## Human lung adenocarcinoma versus matched distant non-malignant lung tissue (1 to 243 of 486)

In 22 lung adenocarcinoma patients, each tumour was paired with non-malignant lung from the same resection, taken 8–10 cm from the tumour. The tumours were early-stage (I–II) or advanced-stage (III–IV), and both stages are pooled in this comparison. Frozen tissue was lysed in urea and trypsin-digested, and proteins were quantified by label-free LC-MS/MS peak areas.

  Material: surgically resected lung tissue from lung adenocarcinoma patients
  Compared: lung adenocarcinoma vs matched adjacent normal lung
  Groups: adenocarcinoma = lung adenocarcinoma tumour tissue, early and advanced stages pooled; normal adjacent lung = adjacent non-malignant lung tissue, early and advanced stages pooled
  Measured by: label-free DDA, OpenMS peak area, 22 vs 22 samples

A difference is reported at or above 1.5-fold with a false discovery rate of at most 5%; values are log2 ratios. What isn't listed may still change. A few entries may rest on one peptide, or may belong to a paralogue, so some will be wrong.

Of 1768 proteins tested, 223 were higher and 263 lower in “adenocarcinoma” than in “normal adjacent lung”.

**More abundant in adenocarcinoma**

| gene | description | log2 ratio | replicates agreeing | q |
| --- | --- | --- | --- | --- |
| CAD | Multifunctional protein CAD | +3.7 | 4/4 | 0.004 |
| PIP4K2A | Phosphatidylinositol 5-phosphate 4-kinase type-2 alpha | +3.5 | 3/3 | 0.003 |
| EIF3M | Eukaryotic translation initiation factor 3 subunit M | +3.5 | 2/2 | 0.03 |
| GCN1 | Stalled ribosome sensor GCN1 | +3.1 | 2/2 | 0.03 |
| SLC25A24 | Mitochondrial adenyl nucleotide antiporter SLC25A24 | +3.1 | 8/10 | 0.002 |
| UBE2L6 | Ubiquitin/ISG15-conjugating enzyme E2 L6 | +2.7 | 2/2 | 0.05 |
| HMGA1 | High mobility group protein HMG-I/HMG-Y | +2.7 | 4/4 | 0.003 |
| DNM1L | Dynamin-1-like protein | +2.6 | 4/5 | 0.05 |
| EIF2B1 | Translation initiation factor eIF2B subunit alpha | +2.5 | 2/2 | 0.05 |
| PNPO | Pyridoxine-5'-phosphate oxidase | +2.5 | 3/3 | 0.02 |
| UBAP2L | Ubiquitin-associated protein 2-like | +2.5 | 9/10 | 0.005 |
| UBA6 | Ubiquitin-like modifier-activating enzyme 6 | +2.4 | 9/11 | 0.006 |
| GOLGA3 | Golgin subfamily A member 3 | +2.4 | 6/7 | 0.004 |
| NSUN2 | RNA cytosine C(5)-methyltransferase NSUN2 | +2.4 | 4/4 | 0.01 |
| S100P | Protein S100-P | +2.2 | 13/14 | 0.004 |
| AP3D1 | AP-3 complex subunit delta-1 | +2.2 | 8/9 | 0.01 |
| STIM1 | Stromal interaction molecule 1 | +2.2 | 3/3 | 0.02 |
| RPLP1 | Large ribosomal subunit protein P1 | +2.1 | 6/6 | 0.002 |
| S100A16 | Protein S100-A16 | +2.1 | 10/10 | 7e-05 |
| CANX | Calnexin | +2.0 | 20/22 | 4e-05 |
| TSTD1 | Thiosulfate:glutathione sulfurtransferase | +1.9 | 5/6 | 0.02 |
| HNRNPA2B1 | Heterogeneous nuclear ribonucleoproteins A2/B1 | +1.9 | 20/22 | 1e-05 |
| ATOX1 | Copper transport protein ATOX1 | +1.9 | 3/3 | 0.04 |
| MTDH | Protein LYRIC | +1.9 | 11/13 | 0.003 |
| BASP1 | Brain acid soluble protein 1 | +1.9 | 19/22 | 4e-05 |
| DHX15 | ATP-dependent RNA helicase DHX15 | +1.8 | 10/10 | 0.003 |
| TRA2A | Transformer-2 protein homolog alpha | +1.8 | 4/4 | 0.05 |
| JPT1 | Jupiter microtubule associated homolog 1 | +1.8 | 11/12 | 0.0001 |
| NAMPT | Nicotinamide phosphoribosyltransferase | +1.8 | 18/20 | 5e-05 |
| NENF | Neudesin | +1.8 | 4/5 | 0.05 |
| RPLP2 | Large ribosomal subunit protein P2 | +1.8 | 19/22 | 7e-05 |
| FAH | Fumarylacetoacetase | +1.7 | 4/4 | 0.03 |
| UFL1 | E3 UFM1-protein ligase 1 | +1.7 | 3/3 | 0.04 |
| SERPINH1 | Serpin H1 | +1.7 | 21/22 | 3e-05 |
| PDIA4 | Protein disulfide-isomerase A4 | +1.7 | 21/22 | 7e-08 |
| STAT1 | Signal transducer and activator of transcription 1-alpha/beta | +1.7 | 19/22 | 0.02 |
| ADK | Adenosine kinase | +1.7 | 12/15 | 0.01 |
| EIF3B | Eukaryotic translation initiation factor 3 subunit B | +1.6 | 18/22 | 0.003 |
| PAFAH1B3 | Platelet-activating factor acetylhydrolase IB subunit alpha1 | +1.6 | 11/11 | 0.0004 |
| PEF1 | Peflin | +1.6 | 4/5 | 0.04 |
| ATG3 | Ubiquitin-like-conjugating enzyme ATG3 | +1.6 | 15/16 | 8e-05 |
| CLIC6 | Chloride intracellular channel protein 6 | +1.6 | 12/14 | 0.005 |
| NOLC1 | Nucleolar and coiled-body phosphoprotein 1 | +1.6 | 6/6 | 0.007 |
| PSMC2 | 26S proteasome regulatory subunit 7 | +1.6 | 17/17 | 1e-05 |
| ZC3H4 | Zinc finger CCCH domain-containing protein 4 | +1.6 | 9/10 | 0.001 |
| EEF1G | Elongation factor 1-gamma | +1.5 | 22/22 | 2e-08 |
| TRA2B | Transformer-2 protein homolog beta | +1.5 | 15/18 | 0.0003 |
| RUVBL2 | RuvB-like 2 | +1.5 | 19/20 | 3e-06 |
| YBX1 | Y-box-binding protein 1 | +1.5 | 22/22 | 3e-07 |
| EMILIN1 | EMILIN-1 | +1.5 | 18/21 | 0.0004 |
| LGALS3BP | Galectin-3-binding protein | +1.5 | 20/22 | 0.0001 |
| S100A10 | Protein S100-A10 | +1.5 | 16/22 | 0.005 |
| PARP1 | Poly [ADP-ribose] polymerase 1 | +1.4 | 15/16 | 0.0003 |
| EHBP1L1 | EH domain-binding protein 1-like protein 1 | +1.4 | 4/4 | 0.03 |
| ERO1A | ERO1-like protein alpha | +1.4 | 14/14 | 0.0006 |
| TXNDC17 | Thioredoxin domain-containing protein 17 | +1.4 | 16/18 | 0.0006 |
| TNC | Tenascin | +1.4 | 17/20 | 0.0009 |
| HNRNPC | Heterogeneous nuclear ribonucleoproteins C1/C2 | +1.4 | 19/21 | 6e-06 |
| SF3A1 | Splicing factor 3A subunit 1 | +1.4 | 19/20 | 6e-06 |
| AIMP1 | Aminoacyl tRNA synthase complex-interacting multifunctional protein 1 | +1.4 | 9/9 | 0.004 |
| FARSA | Phenylalanine--tRNA ligase alpha subunit | +1.4 | 9/11 | 0.02 |
| TGOLN2 | Trans-Golgi network integral membrane protein 2 | +1.4 | 6/6 | 0.01 |
| ELOC | Elongin-C | +1.4 | 15/15 | 0.0004 |
| AGR3 | Anterior gradient protein 3 | +1.4 | 5/5 | 0.02 |
| CTTN | Src substrate cortactin | +1.4 | 20/22 | 7e-06 |
| EIF3G | Eukaryotic translation initiation factor 3 subunit G | +1.4 | 8/9 | 0.009 |
| RRBP1 | Ribosome-binding protein 1 | +1.3 | 21/22 | 8e-06 |
| POR | NADPH--cytochrome P450 reductase | +1.3 | 7/8 | 0.02 |
| EIF4A1 | Eukaryotic initiation factor 4A-I | +1.3 | 21/22 | 8e-07 |
| ATP1A1 | Sodium/potassium-transporting ATPase subunit alpha-1 | +1.3 | 10/11 | 0.005 |
| MRPL12 | Large ribosomal subunit protein bL12m | +1.3 | 14/14 | 0.0004 |
| PYGL | Glycogen phosphorylase, liver form | +1.3 | 13/17 | 0.02 |
| GPX4 | Phospholipid hydroperoxide glutathione peroxidase GPX4 | +1.3 | 10/12 | 0.02 |
| COPE | Coatomer subunit epsilon | +1.3 | 16/16 | 0.0008 |
| AIFM1 | Apoptosis-inducing factor 1, mitochondrial | +1.3 | 11/14 | 0.01 |
| SRRT | Serrate RNA effector molecule homolog | +1.2 | 10/10 | 0.01 |
| TXNDC5 | Thioredoxin domain-containing protein 5 | +1.2 | 20/22 | 0.0001 |
| TPD52 | Tumor protein D52 | +1.2 | 12/14 | 0.006 |
| HNRNPUL1 | Heterogeneous nuclear ribonucleoprotein U-like protein 1 | +1.2 | 8/11 | 0.04 |
| SELENOF | Selenoprotein F | +1.2 | 12/13 | 0.04 |
| SRSF11 | Serine/arginine-rich splicing factor 11 | +1.2 | 9/10 | 0.006 |
| ASPH | Aspartyl/asparaginyl beta-hydroxylase | +1.2 | 7/9 | 0.03 |
| RAB35 | Ras-related protein Rab-35 | +1.2 | 12/16 | 0.01 |
| VPS13C | Intermembrane lipid transfer protein VPS13C | +1.2 | 5/5 | 0.04 |
| DYNC1LI2 | Cytoplasmic dynein 1 light intermediate chain 2 | +1.2 | 8/9 | 0.05 |
| P4HB | Protein disulfide-isomerase | +1.2 | 21/22 | 2e-05 |
| ARCN1 | Coatomer subunit delta | +1.2 | 19/21 | 0.006 |
| YWHAE | 14-3-3 protein epsilon | +1.2 | 22/22 | 3e-06 |
| ANP32E | Acidic leucine-rich nuclear phosphoprotein 32 family member E | +1.2 | 11/13 | 0.01 |
| PPIB | Peptidyl-prolyl cis-trans isomerase B | +1.2 | 19/22 | 8e-05 |
| CNBP | CCHC-type zinc finger nucleic acid binding protein | +1.2 | 20/22 | 1e-05 |
| EIF4H | Eukaryotic translation initiation factor 4H | +1.2 | 10/11 | 0.008 |
| EIF3A | Eukaryotic translation initiation factor 3 subunit A | +1.2 | 14/17 | 0.02 |
| EEF1D | Elongation factor 1-delta | +1.1 | 20/22 | 1e-05 |
| GLG1 | Golgi apparatus protein 1 | +1.1 | 11/12 | 0.002 |
| CKAP4 | Cytoskeleton-associated protein 4 | +1.1 | 19/21 | 0.0002 |
| HSPA5 | Endoplasmic reticulum chaperone BiP | +1.1 | 21/22 | 8e-06 |
| GSS | Glutathione synthetase | +1.1 | 7/7 | 0.02 |
| EPRS1 | Bifunctional glutamate/proline--tRNA ligase | +1.1 | 18/22 | 0.003 |
| VARS1 | Valine--tRNA ligase | +1.1 | 16/17 | 0.0009 |
| PFDN5 | Prefoldin subunit 5 | +1.1 | 17/18 | 0.0003 |
| TOP1 | DNA topoisomerase 1 | +1.1 | 7/7 | 0.03 |
| MAPK1IP1L | MAPK-interacting and spindle-stabilizing protein-like | +1.1 | 8/8 | 0.01 |
| SEC61A1 | Protein transport protein Sec61 subunit alpha isoform 1 | +1.1 | 10/11 | 0.007 |
| SRP9 | Signal recognition particle 9 kDa protein | +1.1 | 17/20 | 0.0003 |
| GCSH | Glycine cleavage system H protein, mitochondrial | +1.1 | 12/13 | 0.01 |
| ENO1 | Alpha-enolase | +1.1 | 18/22 | 0.003 |
| APRT | Adenine phosphoribosyltransferase | +1.1 | 15/21 | 0.01 |
| RCN3 | Reticulocalbin-3 | +1.1 | 13/16 | 0.004 |
| MFAP1 | Microfibrillar-associated protein 1 | +1.1 | 7/8 | 0.04 |
| EEF2 | Elongation factor 2 | +1.1 | 20/22 | 9e-05 |
| SF1 | Splicing factor 1 | +1.1 | 20/22 | 0.0002 |
| SNRNP200 | U5 small nuclear ribonucleoprotein 200 kDa helicase | +1.1 | 12/13 | 0.02 |
| DDX6 | Probable ATP-dependent RNA helicase DDX6 | +1.0 | 9/10 | 0.008 |
| CALR | Calreticulin | +1.0 | 20/22 | 7e-05 |
| EIF2S3 | Eukaryotic translation initiation factor 2 subunit 3 | +1.0 | 13/14 | 0.005 |
| NUCB2 | Nucleobindin-2 | +1.0 | 16/16 | 0.0005 |
| PFDN2 | Prefoldin subunit 2 | +1.0 | 21/22 | 2e-05 |

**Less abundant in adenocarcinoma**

| gene | name | log2 ratio | replicates agreeing | q |
| --- | --- | --- | --- | --- |
| HBA1 | Hemoglobin subunit alpha | -4.6 | 22/22 | 5e-08 |
| SCGB1A1 | Uteroglobin | -4.1 | 3/3 | 0.01 |
| TFAM | Transcription factor A, mitochondrial | -4.0 | 6/6 | 0.002 |
| CLIC3 | Chloride intracellular channel protein 3 | -3.5 | 11/11 | 0.0002 |
| MYO1B | Unconventional myosin-Ib | -3.5 | 13/16 | 0.0002 |
| ATL3 | Atlastin-3 | -3.4 | 6/7 | 0.002 |
| GNPDA1 | Glucosamine-6-phosphate deaminase 1 | -3.2 | 17/18 | 1e-06 |
| EIF3I | Eukaryotic translation initiation factor 3 subunit I | -3.2 | 12/14 | 7e-05 |
| SRSF10 | Serine/arginine-rich splicing factor 10 | -3.2 | 8/9 | 0.001 |
| AGER | Advanced glycosylation end product-specific receptor | -3.2 | 4/4 | 0.01 |
| EIF4G2 | Eukaryotic translation initiation factor 4 gamma 2 | -3.1 | 2/2 | 0.03 |
| CWC15 | Spliceosome-associated protein CWC15 homolog | -3.0 | 4/4 | 0.02 |
| ANK1 | Ankyrin-1 | -3.0 | 6/6 | 0.0008 |
| CAVIN2 | Caveolae-associated protein 2 | -3.0 | 14/14 | 5e-07 |
| CAVIN1 | Caveolae-associated protein 1 | -2.9 | 22/22 | 5e-09 |
| C7 | Complement component C7 | -2.9 | 3/3 | 0.01 |
| CA1 | Carbonic anhydrase 1 | -2.8 | 22/22 | 2e-08 |
| MCAM | Cell surface glycoprotein MUC18 | -2.8 | 4/5 | 0.04 |
| CARD16 | Caspase recruitment domain-containing protein 16 | -2.8 | 7/8 | 0.003 |
| MMP8 | Neutrophil collagenase | -2.6 | 6/6 | 0.0005 |
| LUM | Lumican | -2.6 | 22/22 | 4e-08 |
| SAE1 | SUMO-activating enzyme subunit 1 | -2.6 | 4/5 | 0.03 |
| TIMM13 | Mitochondrial import inner membrane translocase subunit Tim13 | -2.6 | 6/6 | 0.004 |
| FABP5 | Fatty acid-binding protein 5 | -2.6 | 21/21 | 4e-08 |
| SLC34A2 | Sodium-dependent phosphate transport protein 2B | -2.6 | 4/5 | 0.01 |
| RALA | Ras-related protein Ral-A | -2.6 | 7/8 | 0.003 |
| IGKV2D-28 | Immunoglobulin kappa variable 2D-28 | -2.5 | 8/8 | 0.0002 |
| USP7 | Ubiquitin carboxyl-terminal hydrolase 7 | -2.5 | 4/5 | 0.01 |
| ADH1B | All-trans-retinol dehydrogenase [NAD(+)] ADH1B | -2.5 | 12/12 | 1e-05 |
| C8A | Complement component C8 alpha chain | -2.4 | 5/7 | 0.03 |
| NUP214 | Nuclear pore complex protein Nup214 | -2.4 | 8/10 | 0.04 |
| GALK1 | Galactokinase | -2.4 | 13/13 | 7e-05 |
| MTAP | S-methyl-5'-thioadenosine phosphorylase | -2.4 | 9/9 | 0.001 |
| RPL13A | Large ribosomal subunit protein uL13 | -2.4 | 12/13 | 0.002 |
| HBD | Hemoglobin subunit delta | -2.3 | 22/22 | 3e-07 |
| PRDX1 | Peroxiredoxin-1 | -2.3 | 20/22 | 4e-07 |
| TPSB2 | Tryptase beta-2 | -2.3 | 21/22 | 4e-08 |
| PRELP | Prolargin | -2.3 | 19/21 | 4e-06 |
| FABP4 | Fatty acid-binding protein, adipocyte | -2.3 | 7/7 | 0.0004 |
| MYH10 | Myosin-10 | -2.3 | 22/22 | 2e-07 |
| CLIC2 | Chloride intracellular channel protein 2 | -2.2 | 5/5 | 0.002 |
| MLPH | Melanophilin | -2.2 | 4/4 | 0.04 |
| APOA2 | Apolipoprotein A-II | -2.2 | 19/21 | 1e-05 |
| PPBP | Platelet basic protein | -2.2 | 11/11 | 0.0003 |
| EHD2 | EH domain-containing protein 2 | -2.2 | 21/21 | 5e-09 |
| FMOD | Fibromodulin | -2.1 | 12/14 | 0.004 |
| SPTB | Spectrin beta chain, erythrocytic | -2.1 | 22/22 | 9e-08 |
| NUDT5 | ADP-sugar pyrophosphatase | -2.1 | 16/20 | 0.0009 |
| EPHA2 | Ephrin type-A receptor 2 | -2.1 | 20/21 | 3e-05 |
| SKP1 | S-phase kinase-associated protein 1 | -2.0 | 21/22 | 4e-07 |
| APOB | Apolipoprotein B-100 | -2.0 | 19/22 | 1e-05 |
| ECH1 | Delta(3,5)-Delta(2,4)-dienoyl-CoA isomerase, mitochondrial | -2.0 | 22/22 | 2e-07 |
| PPM1F | Protein phosphatase 1F | -2.0 | 4/5 | 0.05 |
| HBB | Hemoglobin subunit beta | -2.0 | 22/22 | 3e-07 |
| CA2 | Carbonic anhydrase 2 | -2.0 | 21/22 | 7e-06 |
| A2M | Alpha-2-macroglobulin | -2.0 | 21/22 | 5e-08 |
| BZW1 | eIF5-mimic protein 2 | -1.9 | 10/12 | 0.004 |
| SUN2 | SUN domain-containing protein 2 | -1.9 | 10/11 | 0.003 |
| TNXB | Tenascin-X | -1.9 | 12/12 | 0.0001 |
| SELENBP1 | Methanethiol oxidase | -1.9 | 20/22 | 2e-05 |
| CAT | Catalase | -1.9 | 21/22 | 9e-08 |
| BGN | Biglycan | -1.9 | 21/22 | 7e-06 |
| MFAP5 | Microfibrillar-associated protein 5 | -1.9 | 14/14 | 3e-05 |
| FBP2 | Fructose-1,6-bisphosphatase isozyme 2 | -1.8 | 12/13 | 0.0002 |
| HS1BP3 | HCLS1-binding protein 3 | -1.8 | 9/9 | 0.001 |
| ORM1 | Alpha-1-acid glycoprotein 1 | -1.8 | 21/22 | 1e-07 |
| CES1 | Liver carboxylesterase 1 | -1.8 | 19/22 | 0.0004 |
| PSMD5 | 26S proteasome non-ATPase regulatory subunit 5 | -1.8 | 19/22 | 0.0003 |
| GNAI2 | Guanine nucleotide-binding protein G(i) subunit alpha-2 | -1.8 | 17/22 | 0.0009 |
| SH3BGRL3 | SH3 domain-binding glutamic acid-rich-like protein 3 | -1.8 | 17/20 | 0.0001 |
| ME2 | NAD-dependent malic enzyme, mitochondrial | -1.8 | 13/14 | 0.0001 |
| MYL9 | Myosin regulatory light polypeptide 9 | -1.7 | 14/15 | 0.0004 |
| ADGRE5 | Adhesion G protein-coupled receptor E5 | -1.7 | 8/8 | 0.002 |
| HP | Haptoglobin | -1.7 | 16/21 | 0.0008 |
| LAMA3 | Laminin subunit alpha-3 | -1.7 | 7/7 | 0.008 |
| CCN5 | CCN family member 5 | -1.7 | 5/7 | 0.03 |
| ALDH1A1 | Aldehyde dehydrogenase 1A1 | -1.7 | 21/22 | 8e-06 |
| IGHV1-46 | Immunoglobulin heavy variable 1-46 | -1.6 | 8/8 | 0.004 |
| OGN | Mimecan | -1.6 | 19/21 | 5e-05 |
| ANXA3 | Annexin A3 | -1.6 | 19/22 | 3e-05 |
| AHNAK | Neuroblast differentiation-associated protein AHNAK | -1.6 | 22/22 | 6e-08 |
| APOH | Beta-2-glycoprotein 1 | -1.6 | 20/22 | 2e-05 |
| LAMA4 | Laminin subunit alpha-4 | -1.6 | 20/22 | 3e-05 |
| CRIP2 | Cysteine-rich protein 2 | -1.6 | 20/22 | 8e-07 |
| TRIOBP | TRIO and F-actin-binding protein | -1.6 | 7/7 | 0.006 |
| GSTM3 | Glutathione S-transferase Mu 3 | -1.6 | 18/21 | 0.001 |
| AHSP | Alpha-hemoglobin-stabilizing protein | -1.6 | 12/14 | 0.002 |
| RRAS | Ras-related protein R-Ras | -1.6 | 5/6 | 0.03 |
| A1BG | Alpha-1B-glycoprotein | -1.6 | 21/22 | 3e-07 |
| ITGA1 | Integrin alpha-1 | -1.6 | 5/5 | 0.02 |
| WASF2 | Actin-binding protein WASF2 | -1.6 | 16/17 | 6e-05 |
| FERMT2 | Fermitin family homolog 2 | -1.6 | 17/18 | 2e-05 |
| FGA | Fibrinogen alpha chain | -1.6 | 20/22 | 8e-05 |
| BLVRB | Flavin reductase (NADPH) | -1.6 | 21/22 | 4e-06 |
| SLC4A1 | Band 3 anion transport protein | -1.6 | 19/21 | 3e-05 |
| SOD3 | Extracellular superoxide dismutase [Cu-Zn] | -1.6 | 15/15 | 3e-05 |
| THY1 | Thy-1 membrane glycoprotein | -1.6 | 8/9 | 0.04 |
| CLIC5 | Chloride intracellular channel protein 5 | -1.5 | 6/6 | 0.02 |
| P3H1 | Prolyl 3-hydroxylase 1 | -1.5 | 3/3 | 0.05 |
| SERPIND1 | Heparin cofactor 2 | -1.5 | 15/19 | 0.0003 |
| EEA1 | Early endosome antigen 1 | -1.5 | 17/21 | 0.0009 |
| GNB1 | Guanine nucleotide-binding protein G(I)/G(S)/G(T) subunit beta-1 | -1.5 | 17/18 | 0.0001 |
| CSRP1 | Cysteine and glycine-rich protein 1 | -1.5 | 21/22 | 8e-06 |
| ANXA5 | Annexin A5 | -1.5 | 21/22 | 2e-06 |
| UBXN1 | UBX domain-containing protein 1 | -1.5 | 9/9 | 0.005 |
| HEXB | Beta-hexosaminidase subunit beta | -1.5 | 21/22 | 1e-06 |
| EPB42 | Protein 4.2 | -1.5 | 6/7 | 0.03 |
| COL6A3 | Collagen alpha-3(VI) chain | -1.5 | 21/22 | 2e-05 |
| ACSF2 | Medium-chain acyl-CoA ligase ACSF2, mitochondrial | -1.5 | 5/6 | 0.02 |
| SERPING1 | Plasma protease C1 inhibitor | -1.5 | 22/22 | 7e-08 |
| ITIH4 | Inter-alpha-trypsin inhibitor heavy chain H4 | -1.5 | 22/22 | 3e-06 |
| GPD2 | Glycerol-3-phosphate dehydrogenase, mitochondrial | -1.5 | 10/13 | 0.05 |
| COL6A1 | Collagen alpha-1(VI) chain | -1.4 | 19/22 | 8e-05 |
| PRDX2 | Peroxiredoxin-2 | -1.4 | 22/22 | 2e-06 |
| VCL | Vinculin | -1.4 | 22/22 | 2e-07 |
| IGHA1 | Immunoglobulin heavy constant alpha 1 | -1.4 | 16/22 | 0.003 |
| DPYSL2 | Dihydropyrimidinase-related protein 2 | -1.4 | 21/22 | 8e-06 |
| AARS1 | Alanine--tRNA ligase, cytoplasmic | -1.4 | 19/22 | 0.0001 |
| SPTBN1 | Spectrin beta chain, non-erythrocytic 1 | -1.4 | 19/22 | 3e-05 |

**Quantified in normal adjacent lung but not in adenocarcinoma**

| gene | protein name | replicates detected |
| --- | --- | --- |
| DMTN | Dematin | 20/22 |
| LIMS2 | LIM and senescent cell antigen-like-containing domain protein 2 | 22/22 |
| CD34 | Hematopoietic progenitor cell antigen CD34 | 19/22 |
| OLFML1 | Olfactomedin-like protein 1 | 22/22 |
| COL6A6 | Collagen alpha-6(VI) chain | 22/22 |
| GPD1 | Glycerol-3-phosphate dehydrogenase [NAD(+)], cytoplasmic | 19/22 |

Tumours gain proteins of proliferating cells: the chromatin protein HMGA1, the nucleotide-synthesis enzyme CAD, NAMPT, PARP1, S100P and several RNA-processing and translation factors, although others of that kind, such as SRSF10, EIF3I and EIF4G2, are lower. Markers of normal airway and alveolar tissue are lower, including SCGB1A1 (club cells), AGER (alveolar type I cells), ADH1B, the caveolae proteins CAVIN1 and CAVIN2, lumican and complement C7. Part of the loss reflects the lower blood content of tumour compared with highly perfused lung, as seen for hemoglobin alpha and carbonic anhydrase 1.